Title: cdc2, Cyclin-dependent kinase 1, Schizosaccharomyces pombe

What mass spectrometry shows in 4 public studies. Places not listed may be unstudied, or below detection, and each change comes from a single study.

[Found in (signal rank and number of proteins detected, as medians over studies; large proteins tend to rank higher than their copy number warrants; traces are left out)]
• cultured cells; no. 1100 of 2400 (3 studies, 1000 to 1100)

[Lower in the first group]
• phosphate-free medium for 8 h vs before starvation — Schizosaccharomyces pombe whole-cell lysates — 1.3-fold
• phosphate-free medium for 12 h vs before starvation — Schizosaccharomyces pombe whole-cell lysates — 1.5-fold
• phosphate-free medium for 24 h vs before starvation — Schizosaccharomyces pombe whole-cell lysates — 1.9-fold